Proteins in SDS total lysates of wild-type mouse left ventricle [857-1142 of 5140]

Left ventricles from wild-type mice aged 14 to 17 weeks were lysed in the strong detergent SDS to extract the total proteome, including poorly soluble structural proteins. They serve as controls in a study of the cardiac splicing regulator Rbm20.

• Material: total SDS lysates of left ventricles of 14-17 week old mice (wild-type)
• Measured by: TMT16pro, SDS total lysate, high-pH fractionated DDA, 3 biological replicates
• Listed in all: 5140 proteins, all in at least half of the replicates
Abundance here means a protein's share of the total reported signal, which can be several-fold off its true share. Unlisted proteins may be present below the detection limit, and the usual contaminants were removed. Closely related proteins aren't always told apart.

rank	gene_name	name	amount (%)
857	Lap3	Cytosol aminopeptidase	0.012
858	Eif4b	Eukaryotic translation initiation factor 4B	0.012
859	Syncrip	Heterogeneous nuclear ribonucleoprotein Q	0.012
860	Ilf3	Interleukin enhancer-binding factor 3	0.012
861	Ptcd3	Small ribosomal subunit protein mS39	0.012
862	Abcb1a	ATP-dependent translocase ABCB1	0.012
863	Mtm1	Myotubularin	0.012
864	Col12a1	Collagen alpha-1(XII) chain	0.012
865	Vps35	Vacuolar protein sorting-associated protein 35	0.012
866	Psmd12	26S proteasome non-ATPase regulatory subunit 12	0.012
867	Capn1	Calpain-1 catalytic subunit	0.012
868	Cul1	Cullin-1	0.012
869	Acly	ATP-citrate synthase	0.012
870	Pi4ka	Phosphatidylinositol 4-kinase alpha	0.012
871	Atp5mg	ATP synthase F(0) complex subunit g, mitochondrial	0.012
872	Eif4g2	Eukaryotic translation initiation factor 4 gamma 2	0.012
873	Eif2s3x	Eukaryotic translation initiation factor 2 subunit 3, X-linked	0.012
874	Apeh	Acylamino-acid-releasing enzyme	0.012
875	Ecm1	Extracellular matrix protein 1	0.012
876	Eif5	Eukaryotic translation initiation factor 5	0.012
877	Ppm1a	Protein phosphatase 1A	0.012
878	Gps1	COP9 signalosome complex subunit 1	0.012
879	Rpl13a	Large ribosomal subunit protein uL13	0.012
880	Smarca5	SWI/SNF-related matrix-associated actin-dependent regulator of chromatin subfamily A member 5	0.012
881	Abcb10	ATP-binding cassette sub-family B member 10, mitochondrial	0.012
882	Eif3l	Eukaryotic translation initiation factor 3 subunit L	0.012
883	Tecr	Very-long-chain enoyl-CoA reductase	0.012
884	Sbds	Ribosome maturation protein SBDS	0.012
885	Abce1	ATP-binding cassette sub-family E member 1	0.012
886	Osbp	Oxysterol-binding protein 1	0.012
887	F2	Prothrombin	0.012
888	Arpc2	Actin-related protein 2/3 complex subunit 2	0.012
889	Uqcrb	Cytochrome b-c1 complex subunit 7	0.012
890	Cfb	Complement factor B	0.012
891	Srrt	Serrate RNA effector molecule homolog	0.012
892	Farsb	Phenylalanine--tRNA ligase beta subunit	0.012
893	Mpc2	Mitochondrial pyruvate carrier 2	0.012
894	Ces1d	Carboxylesterase 1D	0.012
895	Tmpo	Lamina-associated polypeptide 2, isoforms alpha/zeta	0.012
896	Ptbp1	Polypyrimidine tract-binding protein 1	0.012
897	Acsf2	Medium-chain acyl-CoA ligase ACSF2, mitochondrial	0.012
898	Ap3b1	AP-3 complex subunit beta-1	0.012
899	Tuba1c	Tubulin alpha-1C chain	0.012
900	Mrc1	Macrophage mannose receptor 1	0.012
901	Cpne3	Copine-3	0.012
902	Ndufs6	NADH dehydrogenase [ubiquinone] iron-sulfur protein 6, mitochondrial	0.012
903	Clpx	ATP-dependent clpX-like chaperone, mitochondrial	0.012
904	Pa2g4	Proliferation-associated protein 2G4	0.012
905	Arl6ip5	PRA1 family protein 3	0.012
906	Psma7	Proteasome subunit alpha type-7	0.012
907	Tjp2	Tight junction protein 2	0.012
908	Paics	Bifunctional phosphoribosylaminoimidazole carboxylase/phosphoribosylaminoimidazole succinocarboxamide synthetase	0.012
909	Mrps15	Small ribosomal subunit protein uS15m	0.012
910	Gpx4	Phospholipid hydroperoxide glutathione peroxidase GPX4	0.012
911	Pank4	4'-phosphopantetheine phosphatase	0.012
912	Asrgl1	Isoaspartyl peptidase/L-asparaginase	0.012
913	Coq3	Ubiquinone biosynthesis O-methyltransferase, mitochondrial	0.012
914	Acot13	Acyl-coenzyme A thioesterase 13	0.011
915	Capn2	Calpain-2 catalytic subunit	0.011
916	Parva	Alpha-parvin	0.011
917	Rpl24	Large ribosomal subunit protein eL24	0.011
918	Ltbp4	Latent-transforming growth factor beta-binding protein 4	0.011
919	Raly	RNA-binding protein Raly	0.011
920	Uqcrq	Cytochrome b-c1 complex subunit 8	0.011
921	Cbr4	3-oxoacyl-[acyl-carrier-protein] reductase	0.011
922	Ndufa6	NADH dehydrogenase [ubiquinone] 1 alpha subcomplex subunit 6	0.011
923	Spcs2	Signal peptidase complex subunit 2	0.011
924	Ahnak2	AHNAK nucleoprotein 2	0.011
925	Vps13a	Intermembrane lipid transfer protein VPS13A	0.011
926	Parp1	Poly [ADP-ribose] polymerase 1	0.011
927	Gyg1	Glycogenin-1	0.011
928	Actr3	Actin-related protein 3	0.011
929	Ywhaz	14-3-3 protein zeta/delta	0.011
930	Btf3	Transcription factor BTF3	0.011
931	Psma1	Proteasome subunit alpha type-1	0.011
932	Fbln5	Fibulin-5	0.011
933	Septin7	Septin-7	0.011
934	Smarcc2	SWI/SNF complex subunit SMARCC2	0.011
935	Daam1	Disheveled-associated activator of morphogenesis 1	0.011
936	Map7d1	MAP7 domain-containing protein 1	0.011
937	Abi3bp	ABI family member 3-binding protein	0.011
938	Kank2	KN motif and ankyrin repeat domain-containing protein 2	0.011
939	Mrps9	Small ribosomal subunit protein uS9m	0.011
940	Phkb	Phosphorylase b kinase regulatory subunit beta	0.011
941	Tnnc1	Troponin C, slow skeletal and cardiac muscles	0.011
942	Oplah	5-oxoprolinase	0.011
943	Hrc	Histidine-rich calcium-binding protein	0.011
944	Hars1	Histidine--tRNA ligase, cytoplasmic	0.011
945	Trip12	E3 ubiquitin-protein ligase TRIP12	0.011
946	Atp6v1a	V-type proton ATPase catalytic subunit A	0.011
947	Art3	Ecto-ADP-ribosyltransferase 3	0.011
948	Col4a1	Collagen alpha-1(IV) chain	0.011
949	Shmt2	Serine hydroxymethyltransferase, mitochondrial	0.011
950	Fmo1	Flavin-containing monooxygenase 1	0.011
951	Naprt	Nicotinate phosphoribosyltransferase	0.011
952	Bicd2	Protein bicaudal D homolog 2	0.011
953	Ptges2	Prostaglandin E synthase 2	0.011
954	Aldh1b1	Aldehyde dehydrogenase X, mitochondrial	0.011
955	Picalm	Phosphatidylinositol-binding clathrin assembly protein	0.011
956	Serpinb6b	NK13	0.011
957	Trnt1	CCA tRNA nucleotidyltransferase 1, mitochondrial	0.011
958	Ndufaf4	NADH dehydrogenase [ubiquinone] 1 alpha subcomplex assembly factor 4	0.011
959	Rps2	Small ribosomal subunit protein uS5	0.011
960	Rufy1	RUN and FYVE domain-containing protein 1	0.011
961	Epb42	Protein 4.2	0.011
962	Ndufaf1	Complex I intermediate-associated protein 30, mitochondrial	0.011
963	Ccdc93	Coiled-coil domain-containing protein 93	0.011
964	Col18a1	Collagen alpha-1(XVIII) chain	0.011
965	Nploc4	Nuclear protein localization protein 4 homolog	0.011
966	Atp2b1	Plasma membrane calcium-transporting ATPase 1	0.011
967	Orm1	Alpha-1-acid glycoprotein 1	0.011
968	Rab2a	Ras-related protein Rab-2A	0.011
969	Afm	Afamin	0.01
970	Akr7a2	Aflatoxin B1 aldehyde reductase member 2	0.01
971	Stat5b	Signal transducer and activator of transcription 5B	0.01
972	Hspa2	Heat shock-related 70 kDa protein 2	0.01
973	Akr1b10	Aldo-keto reductase family 1, member B10 (aldose reductase)	0.01
974	Rab1a	Ras-related protein Rab-1A	0.01
975	Ganab	Neutral alpha-glucosidase AB	0.01
976	Erlin2	Erlin-2	0.01
977	Gfm2	Ribosome-releasing factor 2, mitochondrial	0.01
978	Wnk1	Serine/threonine-protein kinase WNK1	0.01
979	Pcyt1a	Choline-phosphate cytidylyltransferase A	0.01
980	Rpl28	Large ribosomal subunit protein eL28	0.01
981	Aars1	Alanine--tRNA ligase, cytoplasmic	0.01
982	Tardbp	TAR DNA-binding protein 43	0.01
983	Niban1	Protein Niban 1	0.01
984	Rtn4	Reticulon-4	0.01
985	Golga3	Golgin subfamily A member 3	0.01
986	Prkaa2	5'-AMP-activated protein kinase catalytic subunit alpha-2	0.01
987	Gnaq	Guanine nucleotide-binding protein G(q) subunit alpha	0.01
988	Hspa1b	Heat shock 70 kDa protein 1B	0.01
989	Hspb1	Heat shock protein beta-1	0.01
990	Arfgap2	ADP-ribosylation factor GTPase-activating protein 2	0.01
991	Dglucy	D-glutamate cyclase, mitochondrial	0.01
992	Srsf4	Serine/arginine-rich splicing factor 4	0.01
993	Pip4k2c	Phosphatidylinositol 5-phosphate 4-kinase type-2 gamma	0.01
994	Tars1	Threonine--tRNA ligase 1, cytoplasmic	0.01
995	Copg2	Coatomer subunit gamma-2	0.01
996	Xpo1	Exportin-1	0.01
997	Coq5	2-methoxy-6-polyprenyl-1,4-benzoquinol methylase, mitochondrial	0.01
998	Tgfbi	Transforming growth factor-beta-induced protein ig-h3	0.01
999	Phldb1	Pleckstrin homology-like domain family B member 1	0.01
1000	Lrrfip2	Leucine-rich repeat flightless-interacting protein 2	0.01
1001	Acox1	Peroxisomal acyl-coenzyme A oxidase 1	0.01
1002	Eif3d	Eukaryotic translation initiation factor 3 subunit D	0.01
1003	Tmem143	Transmembrane protein 143	0.01
1004	Ahcyl1	S-adenosylhomocysteine hydrolase-like protein 1	0.01
1005	Sec22b	Vesicle-trafficking protein SEC22b	0.01
1006	Rab12	Ras-related protein Rab-12	0.01
1007	Lmod1	Leiomodin-1	0.01
1008	Dennd4c	DENN domain-containing protein 4C	0.01
1009	A1bg	Alpha-1B-glycoprotein	0.01
1010	Dpysl3	Dihydropyrimidinase-related protein 3	0.01
1011	Emc1	ER membrane protein complex subunit 1	0.01
1012	Mtres1	Mitochondrial transcription rescue factor 1	0.0099
1013	Txnrd2	Thioredoxin reductase 2, mitochondrial	0.0099
1014	Eftud2	116 kDa U5 small nuclear ribonucleoprotein component	0.0099
1015	Abhd16a	Phosphatidylserine lipase ABHD16A	0.0099
1016	Dap3	Small ribosomal subunit protein mS29	0.0099
1017	Mrps22	Small ribosomal subunit protein mS22	0.0099
1018	Birc6	Dual E2 ubiquitin-conjugating enzyme/E3 ubiquitin-protein ligase BIRC6	0.0099
1019	Pdk1	[Pyruvate dehydrogenase (acetyl-transferring)] kinase isozyme 1, mitochondrial	0.0099
1020	Slc27a1	Long-chain fatty acid transport protein 1	0.0099
1021	Atad1	Outer mitochondrial transmembrane helix translocase	0.0099
1022	Rps17	Small ribosomal subunit protein eS17	0.0099
1023	Vwa5a	von Willebrand factor A domain-containing protein 5A	0.0098
1024	Eif2s2	Eukaryotic translation initiation factor 2 subunit 2	0.0098
1025	Nedd4	E3 ubiquitin-protein ligase NEDD4	0.0098
1026	Col14a1	Collagen alpha-1(XIV) chain	0.0098
1027	Anxa1	Annexin A1	0.0098
1028	Dnajb6	DnaJ homolog subfamily B member 6	0.0098
1029	Psma3	Proteasome subunit alpha type-3	0.0098
1030	Arhgap1	Rho GTPase-activating protein 1	0.0098
1031	Map2k4	Dual specificity mitogen-activated protein kinase kinase 4	0.0097
1032	Bcat2	Branched-chain-amino-acid aminotransferase, mitochondrial	0.0097
1033	Cisd1	CDGSH iron-sulfur domain-containing protein 1	0.0097
1034	Gnas	Guanine nucleotide-binding protein G(s) subunit alpha isoforms XLas	0.0097
1035	Pls3	Plastin-3	0.0097
1036	Klkb1	Plasma kallikrein	0.0097
1037	Ppp2ca	Serine/threonine-protein phosphatase 2A catalytic subunit alpha isoform	0.0097
1038	Skt	Sickle tail protein	0.0097
1039	Mat2a	S-adenosylmethionine synthase isoform type-2	0.0097
1040	Tbc1d4	TBC1 domain family member 4	0.0097
1041	Rps6	Small ribosomal subunit protein eS6	0.0097
1042	Hspa12a	Heat shock 70 kDa protein 12A	0.0096
1043	Cobll1	Cordon-bleu protein-like 1	0.0096
1044	Anxa3	Annexin A3	0.0096
1045	Kif1c	Kinesin-like protein KIF1C	0.0096
1046	Rps5	Small ribosomal subunit protein uS7	0.0096
1047	Ablim2	Actin-binding LIM protein 2	0.0096
1048	Ap2a2	AP-2 complex subunit alpha-2	0.0096
1049	Kpna1	Importin subunit alpha-5	0.0096
1050	Bzw1	eIF5-mimic protein 2	0.0096
1051	Prxl2a	Peroxiredoxin-like 2A	0.0096
1052	Gbp9	Guanylate-binding protein 9	0.0095
1053	Mtif2	Translation initiation factor IF-2, mitochondrial	0.0095
1054	Mrpl39	Large ribosomal subunit protein mL39	0.0095
1055	Cul4a	Cullin-4A	0.0095
1056	Add2	Beta-adducin	0.0095
1057	Serbp1	SERPINE1 mRNA-binding protein 1	0.0095
1058	Gstm2	Glutathione S-transferase Mu 2	0.0095
1059	Rala	Ras-related protein Ral-A	0.0095
1060	Rps9	Small ribosomal subunit protein uS4	0.0095
1061	Dlg1	Disks large homolog 1	0.0095
1062	Parvb	Beta-parvin	0.0095
1063	Ube3a	Ubiquitin-protein ligase E3A	0.0094
1064	Itsn1	Intersectin-1	0.0094
1065	Agps	Alkyldihydroxyacetonephosphate synthase, peroxisomal	0.0094
1066	Ca4	Carbonic anhydrase 4	0.0094
1067	Supv3l1	ATP-dependent RNA helicase SUPV3L1, mitochondrial	0.0094
1068	Tmem38a	Trimeric intracellular cation channel type A	0.0094
1069	Psmc4	26S proteasome regulatory subunit 6B	0.0094
1070	Trim28	Transcription intermediary factor 1-beta	0.0094
1071	Rab35	Ras-related protein Rab-35	0.0094
1072	Ddx39b	Spliceosome RNA helicase Ddx39b	0.0094
1073	Rpl3l	Large ribosomal subunit protein uL3-like	0.0094
1074	Acin1	Apoptotic chromatin condensation inducer in the nucleus	0.0094
1075	Rftn1	Raftlin	0.0094
1076	Hp1bp3	Heterochromatin protein 1-binding protein 3	0.0094
1077	Klc1	Kinesin light chain 1	0.0093
1078	Gpd1l	Glycerol-3-phosphate dehydrogenase 1-like protein	0.0093
1079	Acbd3	Golgi resident protein GCP60	0.0093
1080	Ndufa7	NADH dehydrogenase [ubiquinone] 1 alpha subcomplex subunit 7	0.0093
1081	Ckb	Creatine kinase B-type	0.0093
1082	Septin9	Septin-9	0.0093
1083	Usp47	Ubiquitin carboxyl-terminal hydrolase 47	0.0093
1084	Hip1	Huntingtin-interacting protein 1	0.0093
1085	Nudc	Nuclear migration protein nudC	0.0093
1086	Rps24	Small ribosomal subunit protein eS24	0.0093
1087	Perm1	PGC-1 and ERR-induced regulator in muscle protein 1	0.0093
1088	Pgd	6-phosphogluconate dehydrogenase, decarboxylating	0.0093
1089	Aifm2	Ferroptosis suppressor protein 1	0.0092
1090	Mrps31	Small ribosomal subunit protein mS31	0.0092
1091	Cisd3	CDGSH iron-sulfur domain-containing protein 3, mitochondrial	0.0092
1092	Ola1	Obg-like ATPase 1	0.0092
1093	Hnrnpa0	Heterogeneous nuclear ribonucleoprotein A0	0.0092
1094	Pnpla8	Calcium-independent phospholipase A2-gamma	0.0092
1095	Rras2	Ras-related protein R-Ras2	0.0091
1096	Cfi	Complement factor I	0.0091
1097	Ogt	UDP-N-acetylglucosamine--peptide N-acetylglucosaminyltransferase 110 kDa subunit	0.0091
1098	Ppip5k2	Inositol hexakisphosphate and diphosphoinositol-pentakisphosphate kinase 2	0.0091
1099	Timm21	Mitochondrial import inner membrane translocase subunit Tim21	0.0091
1100	Hnrnpab	Heterogeneous nuclear ribonucleoprotein A/B	0.0091
1101	Dync1li1	Cytoplasmic dynein 1 light intermediate chain 1	0.0091
1102	Aldh3a2	Aldehyde dehydrogenase family 3 member A2	0.0091
1103	As3mt	Arsenite methyltransferase	0.009
1104	Rps15a	Small ribosomal subunit protein uS8	0.009
1105	Tagln	Transgelin	0.009
1106	Rnf123	E3 ubiquitin-protein ligase RNF123	0.009
1107	Abcf1	ATP-binding cassette sub-family F member 1	0.009
1108	Usp14	Ubiquitin carboxyl-terminal hydrolase 14	0.009
1109	Mtch1	Mitochondrial carrier homolog 1	0.009
1110	Pfkp	ATP-dependent 6-phosphofructokinase, platelet type	0.009
1111	Ppp1r12c	Protein phosphatase 1 regulatory subunit 12C	0.009
1112	Gbp2	Guanylate-binding protein 2	0.0089
1113	Mrpl45	Large ribosomal subunit protein mL45	0.0089
1114	Agpat3	1-acyl-sn-glycerol-3-phosphate acyltransferase gamma	0.0089
1115	Eif5a	Eukaryotic translation initiation factor 5A-1	0.0089
1116	Atp6v1b2	V-type proton ATPase subunit B, brain isoform	0.0089
1117	Apobec2	C->U-editing enzyme APOBEC-2	0.0089
1118	Cab39	Calcium-binding protein 39	0.0089
1119	Rasip1	Ras-interacting protein 1	0.0089
1120	Ublcp1	Ubiquitin-like domain-containing CTD phosphatase 1	0.0088
1121	Acot7	Cytosolic acyl coenzyme A thioester hydrolase	0.0088
1122	Tnni3k	Serine/threonine-protein kinase TNNI3K	0.0088
1123	Tars2	Threonine--tRNA ligase, mitochondrial	0.0088
1124	Arhgdia	Rho GDP-dissociation inhibitor 1	0.0088
1125	Sec24c	Sec24-related gene family, member C (S. cerevisiae)	0.0088
1126	Arpc1a	Actin-related protein 2/3 complex subunit 1A	0.0088
1127	Gnb1	Guanine nucleotide-binding protein G(I)/G(S)/G(T) subunit beta-1	0.0088
1128	Rpl15	Large ribosomal subunit protein eL15	0.0088
1129	Amacr	Alpha-methylacyl-CoA racemase	0.0088
1130	Edc4	Enhancer of mRNA-decapping protein 4	0.0088
1131	Atp5mk	ATP synthase F(0) complex subunit k, mitochondrial	0.0088
1132	Rpl17	Large ribosomal subunit protein uL22	0.0088
1133	Sec23a	Protein transport protein Sec23A	0.0088
1134	Ppia	Peptidyl-prolyl cis-trans isomerase A	0.0088
1135	Cnp	2',3'-cyclic-nucleotide 3'-phosphodiesterase	0.0088
1136	Stat3	Signal transducer and activator of transcription 3	0.0088
1137	Rpl34	Large ribosomal subunit protein eL34	0.0088
1138	Ptgr3	Prostaglandin reductase-3	0.0088
1139	Aoc3	Amine oxidase [copper-containing] 3	0.0087
1140	Srp68	Signal recognition particle subunit SRP68	0.0087
1141	Twf2	Twinfilin-2	0.0087
1142	Plxnb2	Plexin-B2	0.0087